== Chloroform/methanol-soluble proteins of whole-grain einkorn wheat (Triticum monococcum) ==

Einkorn is a diploid ancestral wheat carrying only the A genome. Here, milled whole grain from a Norwegian field trial was defatted and extracted with chloroform/methanol, which enriches small amphipathic seed proteins such as alpha-amylase/trypsin inhibitors (ATIs), lipid-transfer proteins and avenin-like proteins. ATIs are considered possible contributors to non-celiac wheat sensitivity. Tryptic peptides were quantified label-free by LC-MS/MS.

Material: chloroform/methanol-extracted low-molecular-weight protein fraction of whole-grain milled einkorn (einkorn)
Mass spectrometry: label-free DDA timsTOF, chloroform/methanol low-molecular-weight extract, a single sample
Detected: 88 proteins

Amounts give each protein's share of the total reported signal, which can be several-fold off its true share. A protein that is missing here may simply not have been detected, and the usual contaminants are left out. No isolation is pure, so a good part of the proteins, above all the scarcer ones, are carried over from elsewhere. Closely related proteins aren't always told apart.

CFC21_055387 – Avenin-like a4 — 290000 ppm
AL – Avenin-like b2 — 210000 ppm
CFC21_065243 – Non-specific lipid-transfer protein — 110000 ppm
wtai-CM1 – Alpha-amylase/trypsin inhibitor CM1 — 37000 ppm
CFC21_095310 – Bifunctional inhibitor/plant lipid transfer protein/seed storage helical domain-containing protein — 36000 ppm
ltp7.1c – Non-specific lipid-transfer protein 2P — 35000 ppm
CMx – Trypsin/alpha-amylase inhibitor — 20000 ppm
THI1.3 – Purothionin A-1 — 16000 ppm
TRITD_1Av1G167600 – Bowman-Birk serine protease inhibitors family domain-containing protein — 15000 ppm
ATI – Alpha amylase/trypsin inhibitor — 15000 ppm
EMH2 – Em protein H2 — 15000 ppm
ltp7.1 – Non-specific lipid-transfer protein 2G — 13000 ppm
CFC21_069377 – Beta-amylase — 12000 ppm
TRIUR3_15929 – Globulin-1 S allele — 11000 ppm
P16159 – Alpha-amylase/trypsin inhibitor CM16 — 11000 ppm
WDAI – Dimeric alpha-amylase inhibitor — 10000 ppm
CFC21_013433 – Uncharacterized protein — 9600 ppm
CFC21_024119 – Peroxidase — 7300 ppm
Gsp-1D – Grain softness protein — 6300 ppm
CFC21_060129 – Thaumatin-like protein — 6100 ppm
TRITD_1Bv1G169680 – Non-specific lipid-transfer protein — 6100 ppm
Eti-Am1 – Trypsin inhibitor — 5800 ppm
CFC21_063274 – CM 17 protein — 5600 ppm
CFC21_106665 – Bifunctional inhibitor/plant lipid transfer protein/seed storage helical domain-containing protein — 5400 ppm
TRITD_5Av1G203100 – SMP domain-containing protein — 5200 ppm
TRITD_1Av1G002230 – Prolamin — 5100 ppm
TRITD_4Bv1G004760 – Cupin type-1 domain-containing protein — 4900 ppm
TRITD_1Bv1G136050 – Uncharacterized protein — 4900 ppm
Gsp1B – Grain softness protein 1B — 4600 ppm
CFC21_051222 – Cupin type-1 domain-containing protein — 4400 ppm
CFC21_051088 – SMP domain-containing protein — 4400 ppm
TRITD_5Av1G185030 – Knottin scorpion toxin-like domain-containing protein — 3900 ppm
ALP – Avenin-like a3 — 3800 ppm
TRITD_4Bv1G120890 – VOC domain-containing protein — 3600 ppm
CFC21_063914 – Thaumatin-like protein — 3300 ppm
TRITD_2Av1G256200 – Bifunctional inhibitor/plant lipid transfer protein/seed storage helical domain-containing protein — 2600 ppm
TRITD_2Av1G043630 – Peroxiredoxin — 2500 ppm
CFC21_069590 – Thaumatin-like protein — 2300 ppm
CFC21_041586 – Uncharacterized protein — 2200 ppm
TRITD_7Av1G173010 – Uncharacterized protein — 2100 ppm
TRITD_5Av1G203760 – beta-glucosidase — 1900 ppm
LOC123116966 – SMP domain-containing protein — 1900 ppm
TTHV – Type-5 thionin — 1900 ppm
A0A7D5MB62 – Monomeric alpha-amylase inhibitor — 1800 ppm
TRITD_1Bv1G135980 – Uncharacterized protein — 1700 ppm
PDI – Protein disulfide-isomerase — 1500 ppm
TRITD_1Av1G150980 – NAC-A/B domain-containing protein — 1400 ppm
TRITD_2Bv1G043230 – Superoxide dismutase — 1400 ppm
TRITD_3Av1G181440 – Oil body-associated protein 2A — 1400 ppm
TRIUR3_11297 – Endoglucanase — 1300 ppm
TRITD_1Av1G218340 – Uncharacterized protein — 1300 ppm
TRITD_4Bv1G150270 – Bifunctional inhibitor/plant lipid transfer protein/seed storage helical domain-containing protein — 1200 ppm
Q6UJY8 – Globulin — 1000 ppm
TRITD_5Av1G227930 – Phytocyanin domain-containing protein — 960 ppm
rps20 – Ribosomal protein S20 — 920 ppm
TRITD_2Av1G248570 – Uncharacterized protein — 910 ppm
TRITD_5Av1G008460 – SMP domain-containing protein — 900 ppm
CFC21_043153 – Fructose-bisphosphate aldolase — 880 ppm
TRITD_4Bv1G105840 – Cupin type-1 domain-containing protein — 860 ppm
CFC21_084020 – Bifunctional inhibitor/plant lipid transfer protein/seed storage helical domain-containing protein — 790 ppm
A0A3B6JR20 – Alpha-amylase tetrameric inhibitor subunit CM3 — 780 ppm
TRITD_2Av1G213170 – Large ribosomal subunit protein uL23 N-terminal domain-containing protein — 650 ppm
CFC21_052080 – Uncharacterized protein — 630 ppm
PR4 – Pathogenesis-related protein 4 — 630 ppm
CFC21_050489 – Peroxidase — 620 ppm
TRITD_6Bv1G204270 – Uncharacterized protein — 590 ppm
A0A8R7PCC7 – Bowman-Birk serine protease inhibitors family domain-containing protein — 580 ppm
CFC21_018109 – Endogenous alpha-amylase/subtilisin inhibitor — 570 ppm
TRITD_7Av1G276310 – HMG1/2-like protein — 560 ppm
CFC21_018857 – Uncharacterized protein — 550 ppm
TRITD_6Av1G037140 – Histone H2A — 490 ppm
PR4A – Wheatwin-1 — 490 ppm
PR4B – Wheatwin-2 — 470 ppm
CFC21_061153 – Non-specific lipid-transfer protein — 460 ppm
TRIUR3_24891 – Uncharacterized protein — 450 ppm
CFC21_008651 – Uncharacterized protein — 450 ppm
CFC21_049895 – Xylanase inhibitor 725ACCN — 440 ppm
CFC21_109876 – SMP domain-containing protein — 410 ppm
CFC21_020496 – Bifunctional inhibitor/plant lipid transfer protein/seed storage helical domain-containing protein — 410 ppm
Q4U1A1 – 0.19 dimeric alpha-amylase inhibitor — 390 ppm
CFC21_051922 – Gamma-interferon-inducible lysosomal thiol reductase — 390 ppm
TRITD_5Av1G240440 – Uncharacterized protein — 350 ppm
TRITD_3Av1G094160 – Uncharacterized protein — 320 ppm
trig7 – rRNA N-glycosylase — 300 ppm
CFC21_066139 – Oil body-associated protein 1A — 290 ppm
TRIUR3_28737 – Histone H4 — 290 ppm
PINB – Puroindoline-B — 240 ppm
TRITD_4Av1G067330 – Uncharacterized protein — 160 ppm

Avenin-like proteins a4 and b2 and a non-specific lipid-transfer protein lead this list, while ATIs such as CM1, CMx and CM16 rank lower. Einkorn lacks the B and D genomes, which encode many of the ATI forms of bread wheat. Identification relies on a database dominated by polyploid wheat sequences, so einkorn proteins are assigned to their nearest homologs.